## RNA-binding protein PNO1 (PNO1) in Homo sapiens (entries 1 to 220 of 662)

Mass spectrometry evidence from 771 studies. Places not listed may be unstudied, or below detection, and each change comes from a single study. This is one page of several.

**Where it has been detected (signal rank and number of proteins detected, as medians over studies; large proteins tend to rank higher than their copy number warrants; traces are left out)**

  HCT-15 cells  rank 460 of 5400 (1 study)
  CHME3 cells  rank 590 of 3800 (1 study)
  IMR-90 cells  rank 850 of 7500 (1 study)
  bone marrow mesenchymal stem cells  rank 860 of 7100 (1 study)
  PSN1 cells  rank 1100 of 8900 (1 study)
  BLM cells  rank 1100 of 7700 (1 study)
  osteosarcoma cells  rank 1100 of 7100 (1 study)
  SK-MEL-147 cells  rank 1200 of 8000 (1 study)
  trophectoderm-like cells  rank 1200 of 8600 (1 study)
  giant cell tumor of bone cells  rank 1200 of 7000 (1 study)
  NLF cells  rank 860 of 3600 (1 study)
  HEK293A cells  rank 960 of 4400 (1 study)
  Merkel cell carcinoma xenograft tumor (Homo sapiens with Mus musculus)  rank 1600 of 11000 (1 study)
  RD cells (Homo sapiens with Enterovirus A71)  rank 790 of 2600 (1 study)
  HD-MB03 cells  rank 1100 of 4300 (2 studies, 940 to 1200)
  SEM cells  rank 1500 of 8100 (1 study)
  TIG-3 cells  rank 1400 of 6700 (1 study)
  HMy2.C1R cells  rank 1500 of 7700 (1 study)
  NBL-S cells  rank 1000 of 3900 (1 study)
  NCI-H1975 cells  rank 1500 of 7900 (1 study)
  MDA-MB-231-LM2 cells  rank 1300 of 5600 (1 study)
  HAP1 cells  rank 1400 of 7100 (11 studies, middle half 1300 to 1700)
  OV231 cells  rank 1500 of 7200 (1 study)
  T-ALL cells  rank 1500 of 7500 (1 study)
  A431 cells  rank 1600 of 8000 (2 studies, 1400 to 1800)
  cultured cancer cells  rank 1600 of 8300 (1 study)
  MEG-01 cells  rank 1600 of 7300 (2 studies, 1200 to 1900)
  293T cells (Homo sapiens with Severe acute respiratory syndrome coronavirus 2)  rank 1600 of 7600 (1 study)
  NCI-H23 cells  rank 1400 of 6100 (2 studies)
  blastocyst  rank 1400 of 5800 (1 study)
  A549 cells (Homo sapiens with Human adenovirus C serotype 5)  rank 1400 of 5600 (1 study)
  K562 cells  rank 1500 of 6100 (21 studies, middle half 1200 to 1900)
  Huh7 cells (Homo sapiens with SARS coronavirus)  rank 1500 of 6500 (1 study)
  OV81.2 cells  rank 1600 of 7200 (1 study)
  iPSC-derived neurons  rank 1600 of 6900 (5 studies, 1500 to 4200)
  BE(2)-C cells  rank 1700 of 7400 (1 study)
  KMS-34 cells  rank 1300 of 4700 (1 study)
  fibroblasts (Homo sapiens with Human betaherpesvirus 5)  rank 1600 of 6900 (1 study)
  H1299 cells  rank 1700 of 7300 (3 studies, 1500 to 2800)
  T-REx-293 cells  rank 1700 of 7100 (2 studies, 1300 to 2100)
  induced pluripotent stem cells  rank 1700 of 7300 (17 studies, middle half 1300 to 2100)
  D283 Med cells  rank 2000 of 9600 (1 study)
  SK-BR-3 cells  rank 1500 of 5700 (2 studies, 1100 to 2000)
  A549 cells (Homo sapiens with Simian adenovirus Y25 with Severe acute respiratory syndrome coronavirus 2)  rank 1600 of 6400 (1 study)
  renal proximal tubular epithelial cells (Homo sapiens with BK polyomavirus)  rank 1800 of 7500 (1 study)
  H1792 cells  rank 1100 of 2900 (1 study)
  pluripotent stem cells  rank 1600 of 5600 (1 study)
  RCC4 cells  rank 1600 of 6300 (1 study)
  MelJuSo cells  rank 1500 of 5000 (2 studies, 1400 to 1600)
  A375R cells  rank 1600 of 5600 (1 study)
  H460 cells  rank 1500 of 4800 (2 studies, 1000 to 1900)
  KM12 cells  rank 1600 of 5500 (2 studies, 1500 to 1600)
  renal proximal tubular epithelial cells  rank 1900 of 7500 (1 study)
  NCI-H2030 cells  rank 1600 of 5600 (2 studies, 1300 to 2000)
  Huh7 xenograft tumor (Homo sapiens with Mus musculus)  rank 1400 of 4400 (1 study)
  MIA PaCa-2 cells  rank 1700 of 6100 (9 studies, middle half 1600 to 2200)
  DAOY cells  rank 1700 of 5900 (2 studies, 1400 to 2000)
  1321N1 cells  rank 2300 of 11000 (1 study)
  MD55A3 cells  rank 1900 of 7700 (1 study)
  HEK293 Flp-In cells  rank 2000 of 8400 (1 study)
  HL-60 cells  rank 1600 of 5500 (4 studies, 1000 to 2900)
  Huh7 cells  rank 1900 of 7400 (9 studies, middle half 1700 to 2200)
  293T cells  rank 1600 of 5400 (2 studies)
  A2780 cells  rank 1900 of 7300 (3 studies, 1600 to 2400)
  LS180 cells  rank 2300 of 11000 (1 study)
  HEK293 cells  rank 1700 of 6000 (45 studies, middle half 1400 to 2300)
  fibroblasts  rank 1900 of 7300 (3 studies, 1900 to 3800)
  A375 cells  rank 1800 of 6100 (11 studies, middle half 1600 to 2200)
  HT-1080 cells  rank 1600 of 5000 (5 studies, 1200 to 2300)
  induced hepatocytes  rank 1800 of 5900 (1 study)
  cardiac organoids  rank 1900 of 6600 (1 study)
  patient-derived tumoroids  rank 1900 of 6600 (1 study)
  LP-1 cells  rank 2100 of 8100 (1 study)
  bladder cancer cell lines  rank 1700 of 4900 (1 study)
  KCNR cells  rank 2200 of 8700 (1 study)
  AML cells  rank 1800 of 5700 (2 studies, 1500 to 2100)
  QBI-293 cells  rank 2000 of 7000 (1 study)
  ChiPS4 cells  rank 1500 of 3900 (1 study)
  N/TERT-1 keratinocytes  rank 2000 of 6900 (1 study)
  osteoblasts  rank 2000 of 7100 (1 study)
  HCT116 cells  rank 1800 of 5400 (29 studies, middle half 1600 to 2400)
  RPMI-8226 cells  rank 1900 of 6200 (2 studies, 1600 to 2300)
  HEK293T cells  rank 1900 of 5700 (36 studies, middle half 1500 to 2400)
  SH-SY5Y cells  rank 2100 of 7500 (12 studies, middle half 1500 to 2800)
  OECM-1 cells  rank 2000 of 6700 (1 study)
  Panc-1 cells  rank 2100 of 7200 (4 studies, 1800 to 3100)
  HPNE cells  rank 1800 of 4900 (1 study)
  PEO1 cells  rank 2000 of 6300 (1 study)
  MOLM-13 cells  rank 1900 of 5800 (3 studies, 1400 to 3500)
  GP2d cells  rank 2000 of 6200 (1 study)
  RKO cells  rank 1900 of 5600 (6 studies, 1500 to 3300)
  HLE-B3 cells  rank 1700 of 4600 (1 study)
  CD4+ T cells  rank 2200 of 7700 (2 studies, 1000 to 3500)
  Ramos cells  rank 1700 of 4500 (5 studies, 1600 to 2400)
  neural stem cells  rank 2300 of 8400 (2 studies, 2000 to 2600)
  SW480 cells  rank 2100 of 6900 (7 studies, 1500 to 2700)
  Huh7 cells (Homo sapiens with MERS coronavirus)  rank 2100 of 6900 (1 study)
  SK-MEL-28 cells  rank 2100 of 7000 (2 studies, 1700 to 2600)
  lymphoma cell lines  rank 2500 of 9100 (1 study)
  OVCAR-3 cells  rank 2400 of 8700 (2 studies, 2000 to 2800)
  2-cell embryo  rank 2000 of 6100 (1 study)
  Flp-In 293 cells  rank 2300 of 7700 (1 study)
  BT-549 cells  rank 2200 of 7000 (1 study)
  A549-ACE2 cells (Homo sapiens with Severe acute respiratory syndrome-related coronavirus)  rank 2000 of 5700 (1 study)
  Hs 578T cells  rank 2000 of 5600 (2 studies)
  JeKo-1 cells  rank 1900 of 5500 (1 study)
  lymphoblastoid cells  rank 1600 of 3600 (2 studies, 1200 to 2000)
  KYSE-270 cells  rank 2400 of 8300 (1 study)
  A549-ACE2 cells  rank 2000 of 5700 (3 studies, 1700 to 2100)
  Huh7 cells (Homo sapiens with Severe acute respiratory syndrome coronavirus 2)  rank 2000 of 5900 (2 studies, 1700 to 2300)
  cervical squamous cell carcinoma cells  rank 2100 of 6300 (1 study)
  urothelial cells (Homo sapiens with BK polyomavirus)  rank 2300 of 7500 (1 study)
  MDA-MB-415 cells  rank 1700 of 4000 (1 study)
  THP-1 cells (Homo sapiens with Semliki Forest virus)  rank 1900 of 4900 (1 study)
  AMO-1 cells  rank 1900 of 5300 (1 study)
  H441 cells  rank 2300 of 7600 (3 studies, 2000 to 4600)
  mobilized peripheral blood CD34+ cells  rank 2400 of 8300 (1 study)
  HUVEC-CS cells  rank 2100 of 5900 (1 study)
  RD cells  rank 2400 of 7700 (2 studies, 2300 to 2400)
  ES-2 cells  rank 1900 of 4800 (1 study)
  H4 cells  rank 1900 of 5100 (1 study)
  MDA-MB-468 cells  rank 2100 of 6200 (4 studies, 1100 to 3500)
  SK-N-SH cells (Homo sapiens with Severe acute respiratory syndrome coronavirus 2)  rank 1800 of 4600 (1 study)
  pancreatic cancer cells  rank 2100 of 6300 (3 studies, 960 to 2500)
  Huh1 cells  rank 2100 of 5900 (2 studies, 1800 to 2400)
  THP-1 cells  rank 2100 of 6100 (8 studies, middle half 2000 to 3400)
  A549 cells (Homo sapiens with Severe acute respiratory syndrome coronavirus 2)  rank 1800 of 4500 (3 studies, 1800 to 2000)
  A549-ACE2 cells (Homo sapiens with Severe acute respiratory syndrome coronavirus 2)  rank 2100 of 5700 (3 studies, 1800 to 2100)
  A549 cells  rank 2200 of 6500 (24 studies, middle half 1800 to 2400)
  VL-17A cells  rank 2200 of 6100 (1 study)
  prostate cancer cells  rank 2500 of 8400 (2 studies, 2200 to 2800)
  embryonic stem cells  rank 2300 of 7200 (5 studies, 1400 to 3000)
  HT-29 cells  rank 2400 of 7500 (5 studies, 1700 to 3400)
  RC-K8 cells  rank 2500 of 7800 (1 study)
  OPM-2 cells  rank 2500 of 8100 (1 study)
  U1 cells (Homo sapiens with Human immunodeficiency virus 1)  rank 2200 of 6400 (1 study)
  leukemic stem/progenitor cells  rank 2500 of 7800 (1 study)
  low-grade serous ovarian cancer cells  rank 1600 of 3400 (1 study)
  Burkitt lymphoma tumor  rank 2000 of 4900 (1 study)
  tumor pericytes  rank 2100 of 5600 (1 study)
  2102Ep cells  rank 1600 of 3200 (1 study)
  liver sinusoidal endothelial cells  rank 2400 of 6800 (1 study)
  Kasumi-1 cells  rank 2100 of 5200 (2 studies, 1300 to 2800)
  MEL202 R625G-DEG cells  rank 2500 of 7900 (1 study)
  LPS141 cells  rank 2300 of 6600 (1 study)
  OCI-Ly1 cells  rank 2500 of 7900 (1 study)
  A673 cells  rank 2200 of 5900 (2 studies, 1400 to 3100)
  HMC3 cells  rank 2600 of 8100 (2 studies, 2200 to 2900)
  Jurkat cells  rank 2300 of 6500 (14 studies, middle half 1800 to 3000)
  SU.86.86 cells  rank 2600 of 7900 (1 study)
  Calu-3 cells  rank 2500 of 7400 (2 studies, 2400 to 2600)
  OE33 cells  rank 2000 of 4600 (2 studies, 1900 to 2000)
  urothelial cells  rank 2500 of 7500 (1 study)
  NT2-D1 cells  rank 2000 of 4800 (1 study)
  C1R cells  rank 1400 of 2200 (1 study)
  U937 cells  rank 2200 of 5400 (6 studies, 1600 to 2500)
  MOLT-4 cells  rank 2200 of 5600 (2 studies, 1600 to 2800)
  OCI cells  rank 1600 of 2900 (1 study)
  CD8+ CAR-T cells  rank 2400 of 6400 (1 study)
  HepG2 cells  rank 2300 of 6200 (19 studies, middle half 1800 to 3100)
  SW1463 cells  rank 2700 of 8600 (1 study)
  HEL92.1.7 cells  rank 2300 of 5800 (1 study)
  SNU-387 cells  rank 2400 of 6300 (2 studies, 2100 to 2600)
  A549 cells (Homo sapiens with Influenza B virus)  rank 2200 of 5300 (1 study)
  glioma stem cells  rank 2700 of 8500 (2 studies, 2000 to 3500)
  Calu-3 cells (Homo sapiens with Severe acute respiratory syndrome coronavirus 2)  rank 2600 of 7400 (3 studies, 2400 to 3300)
  melanoma  rank 2600 of 7400 (2 studies, 2500 to 2600)
  SW620 cells  rank 2400 of 6700 (4 studies, 1900 to 3300)
  T47D cells  rank 2300 of 5900 (3 studies, 1800 to 3200)
  SNU-423 cells  rank 2400 of 6600 (1 study)
  RH36 cells  rank 2000 of 4300 (1 study)
  MDA-MB-231 cells  rank 2200 of 5100 (25 studies, middle half 1800 to 2500)
  mesenchymal stem cells  rank 2500 of 6900 (2 studies, 760 to 4300)
  iPSC-derived cardiomyocytes  rank 2400 of 6500 (3 studies, 2000 to 3800)
  colon cancer cells  rank 2400 of 6100 (1 study)
  HaCaT cells (Homo sapiens with Human alphaherpesvirus 1)  rank 2300 of 5800 (1 study)
  AC16 cells  rank 2500 of 6500 (2 studies, 2200 to 2700)
  BT-20 cells  rank 2800 of 8100 (1 study)
  SK-N-BE(2)-C cells  rank 2100 of 4700 (1 study)
  UM-UC-3 cells  rank 2000 of 4100 (2 studies, 1800 to 2100)
  SK-MEL-2 cells  rank 2500 of 6600 (1 study)
  SCC13 cells  rank 2000 of 4400 (1 study)
  triple-negative breast cancer cells  rank 1500 of 2300 (1 study)
  CD8+ T cells  rank 1700 of 2900 (1 study)
  A549 cells (Homo sapiens with Influenza A virus)  rank 2600 of 7100 (4 studies, 1800 to 2900)
  U2OS cells  rank 2500 of 6400 (15 studies, middle half 2200 to 2800)
  GAMG cells  rank 2600 of 7000 (2 studies, 2400 to 2700)
  iPSC-derived cardiac cells  rank 2600 of 6800 (1 study)
  induced neurons  rank 2700 of 7600 (3 studies, 1800 to 5000)
  gastric cancer cell lines  rank 2700 of 7500 (1 study)
  HEL cells  rank 2300 of 5500 (1 study)
  Ewing sarcoma cells  rank 2700 of 7300 (1 study)
  imBMEP-A cells  rank 1900 of 3500 (1 study)
  SUM159PT cells  rank 2400 of 5600 (5 studies, 1200 to 4000)
  BxPC-3 cells  rank 1800 of 3400 (2 studies)
  SeAx cells  rank 1900 of 3500 (1 study)
  MAST109 cells  rank 2900 of 8700 (1 study)
  low-grade serous ovarian carcinoma cell lines  rank 2300 of 5500 (1 study)
  MCF-7 cells  rank 2500 of 6400 (20 studies, middle half 2100 to 3300)
  Mast97 cells  rank 3000 of 8700 (1 study)
  BT-474 cells  rank 2800 of 7700 (2 studies, 1900 to 3700)
  Expi293F cells  rank 1900 of 3400 (1 study)
  PC-3 cells  rank 2600 of 6600 (8 studies, middle half 2200 to 3100)
  KM12L4a cells  rank 2400 of 5600 (1 study)
  AC16 cells (Homo sapiens with Severe acute respiratory syndrome coronavirus 2)  rank 2100 of 4400 (1 study)
  T cells  rank 2100 of 4400 (5 studies, 1500 to 3500)
  MCF10A cells  rank 2700 of 7200 (5 studies, 840 to 3600)
  cancer cell lines  rank 2700 of 6900 (2 studies, 2600 to 2700)
  MO3.13 cells  rank 1800 of 3200 (1 study)
  SD-1 cells  rank 2400 of 5700 (1 study)
  SK-N-BE(2) cells (Homo sapiens with Human alphaherpesvirus 3)  rank 2400 of 5600 (1 study)
  neural progenitor cells  rank 2800 of 7300 (3 studies, 2100 to 3100)
  hematopoietic stem cells  rank 1900 of 3500 (1 study)
  skin tumor  rank 2600 of 6500 (1 study)
  MFM223 and MDA-MB-231 cells  rank 2700 of 6900 (1 study)
  CuFi-5 cells  rank 2000 of 3700 (1 study)
  skin fibroblasts  rank 2800 of 7300 (2 studies, 2100 to 3500)
  proximal tubular epithelial cells  rank 2600 of 6400 (1 study)
  ERα-CALUX cells  rank 2300 of 4700 (1 study)
  RMG-1 cells  rank 1700 of 2500 (1 study)